**Polar metabolites in human 786-M2A metastatic renal carcinoma cells compared with HK2 kidney epithelial cells**

786-M2A is a metastatic derivative of the VHL-deficient clear cell renal carcinoma line 786-O, selected for its ability to metastasise in mice; HK2 is an immortalised, non-cancerous human proximal tubule line used as a reference. Both were grown in the plasma-like medium Plasmax, and polar metabolites were extracted in proportion to cell number and measured by HILIC LC-MS. The lines differ in origin, so the comparison reflects cell identity as a whole.

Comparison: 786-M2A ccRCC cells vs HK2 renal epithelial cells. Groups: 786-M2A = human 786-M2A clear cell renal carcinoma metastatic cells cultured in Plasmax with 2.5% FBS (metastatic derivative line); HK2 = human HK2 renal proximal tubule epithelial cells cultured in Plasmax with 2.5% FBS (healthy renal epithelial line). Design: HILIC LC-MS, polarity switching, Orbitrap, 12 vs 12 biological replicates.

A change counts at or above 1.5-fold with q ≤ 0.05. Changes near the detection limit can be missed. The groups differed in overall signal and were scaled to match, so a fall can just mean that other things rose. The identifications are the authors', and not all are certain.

Of 162 compounds tested, 28 were higher and 39 lower in “786-M2A” than in “HK2”.

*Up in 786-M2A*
- AICAR; 8.5x, 4/4 agree
- CAR 3:0;DC; 8.1x, 12/12 agree
- Methylmalonylcarnitine or Succinylcarnitine; 5.9x, 12/12 agree
- Deoxyribose 5-phosphate; 4.1x, 12/12 agree
- Cysteic acid; 4.1x, 12/12 agree
- Orotidine; 3.8x, 12/12 agree
- Inositol; 3.4x, 12/12 agree
- CAR 18:0; 2.8x, 12/12 agree
- 2-Oxoglutaric acid; 2.4x, 12/12 agree
- S-Adenosylmethionine; 2.3x, 12/12 agree
- Glycerophosphocholine; 2.3x, 12/12 agree
- FAD; 2.2x, 12/12 agree
- N-Carbamoylaspartic acid; 2.2x, 12/12 agree
- CAR 5:0; 2.1x, 12/12 agree
- NADPH; 2.1x, 12/12 agree
- 2-Hydroxyglutaric acid; 2.1x, 12/12 agree
- Taurine; 2x, 12/12 agree
- N-Acetylneuraminic acid; 2x, 12/12 agree
- Aconitic acid; 1.9x, 12/12 agree
- Orotic acid; 1.8x, 10/12 agree
- Phosphoenolpyruvic acid; 1.8x, 12/12 agree
- Dihydroorotic acid; 1.7x, 10/12 agree
- Pyruvic acid; 1.7x, 12/12 agree
- Glucose 6-phosphate; 1.7x, 12/12 agree
- UMP; 1.7x, 12/12 agree
- Dihydroxyacetone phosphate; 1.6x, 12/12 agree
- N-Acetylhexosamine phosphate; 1.6x, 12/12 agree
- Aspartic acid; 1.6x, 12/12 agree

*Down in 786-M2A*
- Phosphocreatine; 580x, 12/12 agree
- N-Acetylaspartylglutamic acid; 190x, 12/12 agree
- N-Acetylaspartic acid; 35x, 12/12 agree
- Cystathionine; 22x, 12/12 agree
- Phosphoethanolamine; 13x, 12/12 agree
- Gluconic acid; 8.4x, 12/12 agree
- N-Acetylarginine; 8.1x, 12/12 agree
- S-(2-Succinyl)cysteine; 6.4x, 10/10 agree
- CAR 14:0; 5.4x, 12/12 agree
- Glycine; 5.3x, 12/12 agree
- Serine; 4.6x, 12/12 agree
- 4-Hydroxyproline; 4.3x, 12/12 agree
- N-Acetylglutamine; 3.9x, 12/12 agree
- S-Succinylglutathione; 3.9x, 12/12 agree
- Threonine; 3.3x, 12/12 agree
- N-Acetylglutamic acid; 3.2x, 12/12 agree
- Alanine; 3.2x, 12/12 agree
- Asparagine; 2.9x, 12/12 agree
- Ornithine; 2.9x, 12/12 agree
- gamma-Glutamylcysteine; 2.5x, 12/12 agree
- N-Acetylmethionine; 2.5x, 12/12 agree
- Phosphocholine; 2.5x, 12/12 agree
- Glutathione disulfide; 2.3x, 12/12 agree
- CDP-ethanolamine; 2.1x, 12/12 agree
- beta-Alanine; 2.1x, 12/12 agree
- Betaine; 2x, 12/12 agree
- 4-Guanidinobutanoic acid; 1.8x, 11/12 agree
- N-Acetylserine; 1.8x, 12/12 agree
- CDP-choline; 1.8x, 12/12 agree
- Cysteinylglycine; 1.8x, 12/12 agree
- NADH; 1.7x, 12/12 agree
- 4-Hydroxyphenyllactic acid; 1.7x, 12/12 agree
- Argininosuccinic acid; 1.6x, 11/12 agree
- Proline; 1.6x, 12/12 agree
- Ophthalmic acid; 1.6x, 12/12 agree
- Methionine sulfoxide; 1.6x, 12/12 agree
- Glutathione; 1.6x, 12/12 agree
- CAR 4:0; 1.5x, 12/12 agree
- Histidine; 1.5x, 12/12 agree

Phosphocreatine and N-acetylaspartylglutamate are hundreds-fold lower than in HK2, and cystathionine, N-acetylaspartate and phosphoethanolamine also fall sharply. The de novo pyrimidine route stands out on the rising side, with N-carbamoylaspartate, dihydroorotate, orotate and aspartate all higher, alongside AICAR and several acylcarnitines. The 12 replicates per line come from three independent experiments, so they are repeated measurements of fewer biological replicates.